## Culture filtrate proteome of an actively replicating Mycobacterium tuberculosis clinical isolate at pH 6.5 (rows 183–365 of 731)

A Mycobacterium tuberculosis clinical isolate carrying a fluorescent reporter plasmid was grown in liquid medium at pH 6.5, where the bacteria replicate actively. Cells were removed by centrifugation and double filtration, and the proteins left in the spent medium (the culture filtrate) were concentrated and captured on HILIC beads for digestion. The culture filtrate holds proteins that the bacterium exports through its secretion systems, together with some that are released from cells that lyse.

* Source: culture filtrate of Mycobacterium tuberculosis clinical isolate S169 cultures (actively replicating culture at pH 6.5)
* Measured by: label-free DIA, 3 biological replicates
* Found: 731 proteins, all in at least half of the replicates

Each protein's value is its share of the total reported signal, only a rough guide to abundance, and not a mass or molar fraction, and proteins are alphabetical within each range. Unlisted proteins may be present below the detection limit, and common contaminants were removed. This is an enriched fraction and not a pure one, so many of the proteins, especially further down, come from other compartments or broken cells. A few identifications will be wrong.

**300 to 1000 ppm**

| gene | accession | protein name |
| --- | --- | --- |
| adoK | P9WID5 | Adenosine kinase |
| amiC | P9WQ95 | Putative amidase AmiC |
| aroA | P9WPY5 | 3-phosphoshikimate 1-carboxyvinyltransferase |
| atpC | P9WPV1 | ATP synthase epsilon chain |
| celA1 | Q79G13 | Glucanase |
| citA | P9WPD3 | Putative citrate synthase 2 |
| citE | P9WPE1 | Citrate lyase subunit beta-like protein |
| dapA | P9WP25 | 4-hydroxy-tetrahydrodipicolinate synthase |
| eccB1 | P9WNR7 | ESX-1 secretion system ATPase EccB1 |
| eccB5 | P9WNQ9 | ESX-5 secretion system ATPase EccB5 |
| echA1 | P96404 | Enoyl-CoA hydratase EchA19 |
| echA16 | I6YEH6 | Probable enoyl-CoA hydratase EchA16 (Enoyl hydrase) (Unsaturated acyl-CoA hydratase) (Crotonase) |
| espK | P9WJC1 | ESX-1 secretion-associated protein EspK |
| fadA3 | O53422 | Probable beta-ketoacyl CoA thiolase FadA3 |
| fadA4 | P9WG69 | Probable acetyl-CoA acetyltransferase |
| fadD13 | P9WQ37 | Long-chain-fatty-acid--CoA ligase FadD13 |
| fadE25 | P9WQG1 | Probable acyl-CoA dehydrogenase FadE25 |
| fba | P9WQA3 | Fructose-bisphosphate aldolase |
| fusA | P9WNM7 | Elongation factor G |
| glyA1 | P9WGI9 | Serine hydroxymethyltransferase 1 |
| gpmA | P9WIC9 | 2,3-bisphosphoglycerate-dependent phosphoglycerate mutase |
| hisB | P9WML9 | Imidazoleglycerol-phosphate dehydratase |
| htpG | P9WMJ7 | Chaperone protein HtpG |
| ino1 | P9WKI1 | Inositol-3-phosphate synthase |
| ldtA | O53638 | L,D-transpeptidase 1 |
| lppO | P9WK71 | Putative lipoprotein LppO |
| lpqB | P9WK37 | Lipoprotein LpqB |
| lpqI | L7N6B0 | Beta-hexosaminidase LpqI |
| mas | I6Y231 | Probable multifunctional mycocerosic acid synthase membrane-associated Mas |
| metZ | P9WGB5 | O-succinylhomoserine sulfhydrylase |
| mmcO | I6WZK7 | Multicopper oxidase MmcO |
| moaB2 | O53897 | MoaB/Mog domain-containing protein |
| mtcA1 | P9WPJ7 | Beta-carbonic anhydrase 1 |
| mtrA | P9WGM7 | DNA-binding response regulator MtrA |
| ndkA | P9WJH7 | Nucleoside diphosphate kinase |
| pdxS | P9WII9 | Pyridoxal 5'-phosphate synthase subunit PdxS |
| pepN | L7N655 | Aminopeptidase N |
| PE_PGRS24 | P9WIF7 | Uncharacterized PE-PGRS family protein PE_PGRS24 |
| pgk | P9WID1 | Phosphoglycerate kinase |
| plcA | P9WIB5 | Phospholipase C A |
| plcB | P9WIB3 | Phospholipase C B |
| pnp | P9WI57 | Polyribonucleotide nucleotidyltransferase |
| PPE33 | P9WI03 | Uncharacterized PPE family protein PPE33 |
| PPE52 | I6X6H8 | PPE family protein PPE52 |
| priA | P9WMM5 | Phosphoribosyl isomerase A |
| proS | P9WFT9 | Proline--tRNA ligase |
| rplJ | P9WHE7 | Large ribosomal subunit protein uL10 |
| Rv0518 | O33363 | GDSL lipase Rv0518 |
| Rv0854 | I6X9Y7 | Conserved protein |
| Rv1404 | P71672 | Probable transcriptional regulatory protein |
| Rv1780 | O53931 | Conserved protein |
| Rv1836c | P9WLQ9 | Uncharacterized protein Rv1836c |
| Rv2971 | P9WQA5 | Aldo-keto reductase Rv2971 |
| Rv3572 | I6X7P2 | Secreted protein |
| Rv3587c | O53572 | Probable conserved membrane protein |
| sseC2 | P0CG95 | Uncharacterized protein Rv0814c |
| sucC | P9WGC5 | Succinate--CoA ligase [ADP-forming] subunit beta |
| TB9.4 | Q6MWZ8 | Conserved protein TB9.4 |
| tpiA | P9WG43 | Triosephosphate isomerase |
| trxB | P9WHH1 | Thioredoxin reductase |
| vapB38 | P9WJ25 | Putative antitoxin VapB38 |

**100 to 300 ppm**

| gene name | protein id | description |
| --- | --- | --- |
| accD5 | P9WQH7 | Biotin-dependent acetyl-/propionyl-coenzyme A carboxylase beta5 subunit |
| arfA | P9WIU5 | Peptidoglycan-binding protein ArfA |
| aroC | P9WPY1 | Chorismate synthase |
| cbs | P9WP51 | Probable cystathionine beta-synthase Rv1077 |
| chp2 | O50440 | Diacyltrehalose acyltransferase Chp2 |
| clpC1 | P9WPC9 | ATP-dependent Clp protease ATP-binding subunit ClpC1 |
| crp | P9WMH3 | CRP-like cAMP-activated global transcriptional regulator |
| cut4 | O06319 | Phospholipase Culp4 |
| dacB2 | I6Y204 | D-alanyl-D-alanine carboxypeptidase DacB2 |
| dnaJ1 | P9WNV9 | Chaperone protein DnaJ 1 |
| echA21 | P75019 | Possible enoyl-CoA hydratase EchA21 (Enoyl hydrase) (Unsaturated acyl-CoA hydratase) (Crotonase) |
| ephB | I6YC03 | Epoxide hydrolase B |
| ephG | O33283 | Epoxide hydrolase EphG |
| espD | P9WJD5 | ESX-1 secretion-associated protein EspD |
| espH | O69732 | ESX-1 secretion-associated protein EspH |
| fadA | O53871 | Putative acyltransferase Rv0859 |
| fadA2 | O86361 | Probable acetyl-CoA acyltransferase FadA2 (3-ketoacyl-CoA thiolase) (Beta-ketothiolase) |
| fadB | O53872 | Probable fatty oxidation protein FadB |
| fadB2 | P9WNP7 | 3-hydroxybutyryl-CoA dehydrogenase |
| fadE10 | P9WQF7 | Probable acyl-CoA dehydrogenase FadE10 |
| ftsZ | P9WN95 | Cell division protein FtsZ |
| gabT | P9WQ79 | 4-aminobutyrate aminotransferase |
| gatA | P9WQA1 | Glutamyl-tRNA(Gln) amidotransferase subunit A |
| glnB | P9WN31 | Nitrogen regulatory protein P-II |
| glpX | P9WN21 | Fructose-1,6-bisphosphatase class 2 |
| gnd2 | O06574 | Probable 6-phosphogluconate dehydrogenase,decarboxylating Gnd2 |
| greA | P9WMT9 | Transcription elongation factor GreA |
| hemB | P9WMP5 | Delta-aminolevulinic acid dehydratase |
| hip1 | P9WHR3 | Serine protease Hip1 |
| htdY | I6YBZ8 | 3-hydroxyacyl-thioester dehydratase Y |
| hupB | P9WMK7 | DNA-binding protein HupB |
| ilvD | P9WKJ5 | Dihydroxy-acid dehydratase |
| ilvE | P9WQ75 | Branched-chain-amino-acid aminotransferase |
| ilvX | O53554 | Putative acetolactate synthase large subunit IlvX |
| kasB | P9WQD7 | 3-oxoacyl-[acyl-carrier-protein] synthase 2 |
| lppC | P9WFN3 | Putative lipoprotein LppC |
| lppZ | I6Y293 | Probable conserved lipoprotein LppZ |
| lpqL | P96264 | Probable lipoprotein aminopeptidase LpqL |
| lpqW | P9WGU7 | Probable monoacyl phosphatidylinositol tetramannoside-binding protein LpqW |
| lprF | P9WK47 | Putative diacylated glycolipid transporter LprF |
| manB | L7N6A5 | Mannose-1-phosphate guanylyltransferase |
| menB | P9WNP5 | 1,4-dihydroxy-2-naphthoyl-CoA synthase |
| metB | P9WGB7 | Cystathionine gamma-synthase |
| metG | P9WFU5 | Methionine--tRNA ligase |
| mhuD | P9WKH3 | Heme oxygenase (mycobilin-producing) |
| mkl | P9WQL5 | Probable ribonucleotide transport ATP-binding protein mkl |
| nrdB | P9WH69 | R2-like ligand binding oxidase |
| pafB | P9WIM1 | Protein PafB |
| PE23 | P9WIG9 | Uncharacterized PE family protein PE23 |
| pepD | O53896 | Serine protease PepD |
| pgl | P9WQP5 | 6-phosphogluconolactonase |
| plcD | P9WIA9 | Phospholipase C D |
| prcA | P9WHU1 | Proteasome subunit alpha |
| prcB | P9WHT9 | Proteasome subunit beta |
| proX | O69725 | Possible osmoprotectant (Glycine betaine/carnitine/choline/L-proline) binding lipoprotein ProX |
| pstS1 | P9WGU1 | Phosphate-binding protein PstS 1 |
| purL | P9WHL7 | Phosphoribosylformylglycinamidine synthase subunit PurL |
| purS | I6Y8S6 | Phosphoribosylformylglycinamidine synthase subunit PurS |
| purT | P95197 | Phosphoribosylglycinamide formyltransferase 2 |
| pyrH | P9WHK5 | Uridylate kinase |
| ribH | P9WHE9 | 6,7-dimethyl-8-ribityllumazine synthase |
| rne | P71905 | Ribonuclease E |
| rpmC | P9WHA7 | Large ribosomal subunit protein uL29 |
| rpoB | P9WGY9 | DNA-directed RNA polymerase subunit beta |
| rpoC | P9WGY7 | DNA-directed RNA polymerase subunit beta' |
| rraA | P9WGY3 | Putative 4-hydroxy-4-methyl-2-oxoglutarate aldolase |
| Rv0158 | O53641 | Probable transcriptional regulatory protein (Possibly TetR-family) |
| Rv0333 | O33273 | SnoaL-like domain-containing protein |
| Rv0458 | P9WNY1 | Probable aldehyde dehydrogenase |
| Rv0504c | P9WFK3 | UPF0336 protein Rv0504c |
| Rv0526 | O06392 | Possible thioredoxin protein (Thiol-disulfide interchange protein) |
| Rv0569 | P9WM83 | Uncharacterized protein Rv0569 |
| Rv0730 | I6XW38 | GCN5-related N-acetyltransferase |
| Rv0731c | P9WFI5 | Putative S-adenosyl-L-methionine-dependent methyltransferase Rv0731c |
| Rv0786c | P71839 | Protein Rv0786c |
| Rv0787 | P71840 | Metallo-beta-lactamase superfamily protein,putative |
| Rv1109c | P9WM59 | Uncharacterized protein Rv1109c |
| Rv1159A | P9WI93 | Putative pterin-4-alpha-carbinolamine dehydratase |
| Rv1288 | P9WM39 | Esterase Rv1288 |
| Rv1324 | P9WG61 | Uncharacterized protein Rv1324 |
| Rv1498A | I6XY36 | Conserved protein |
| Rv1771 | P9WIT3 | L-gulono-1,4-lactone dehydrogenase |
| Rv1774 | O33177 | Probable oxidoreductase |
| Rv1829 | P9WLR5 | Uncharacterized protein Rv1829 |
| Rv1885c | P9WIB9 | Secreted chorismate mutase |
| Rv1993c | P9WLP5 | Uncharacterized protein Rv1993c |
| Rv2091c | P9WLJ5 | Uncharacterized protein Rv2091c |
| Rv2159c | O06218 | Alkyl hydroperoxide reductase Rv2159c |
| Rv2240c | P9WLG7 | Uncharacterized protein Rv2240c |
| Rv2251 | L0TBR2 | Possible flavoprotein |
| Rv2314c | P71898 | Conserved protein |
| Rv2345 | P9WFJ5 | UPF0603 protein Rv2345 |
| Rv2603c | P9WGA5 | Probable transcriptional regulatory protein Rv2603c |
| Rv2619c | O06194 | Conserved protein |
| Rv2668 | P71965 | Possible exported alanine and valine rich protein |
| Rv2680 | O86317 | Conserved protein |
| Rv2749 | O33291 | Conserved protein |
| Rv2765 | I6XF92 | Probable alanine rich hydrolase |
| Rv2969c | O33272 | Possible conserved membrane or secreted protein |
| Rv3054c | P95105 | NADPH-dependent FMN reductase-like domain-containing protein |
| Rv3075c | I6YF40 | Conserved protein |
| Rv3094c | O05773 | Hydroxylase |
| Rv3099c | O05777 | Conserved protein |
| Rv3143 | P9WGL7 | Uncharacterized response regulatory protein Rv3143 |
| Rv3169 | O53319 | Conserved protein |
| Rv3205c | O05861 | Conserved protein |
| Rv3267 | P96872 | Conserved protein (CPSA-related protein) |
| Rv3671c | P9WHR9 | Serine protease Rv3671c |
| Rv3678c | I6YGW9 | Conserved protein |
| Rv3705c | I6XI06 | Conserved protein |
| Rv3716c | P9WNR9 | Nucleoid-associated protein Rv3716c |
| Rv3718c | I6XI16 | Conserved protein |
| Rv3909 | O05436 | Conserved protein |
| secE2 | Q6MX43 | Calcium dodecin |
| serC | P9WQ73 | Phosphoserine aminotransferase |
| sir | P9WJ03 | Sulfite reductase [ferredoxin] |
| tal | P9WG33 | Transaldolase |
| TB16.3 | O53519 | Conserved protein TB16.3 |
| tesB2 | I6X4S7 | Probable acyl-CoA thioesterase II TesB2 (TEII) |
| thrC | P9WG59 | Threonine synthase |
| tpx | P9WG35 | Thiol peroxidase |
| vapB36 | P9WJ29 | Putative antitoxin VapB36 |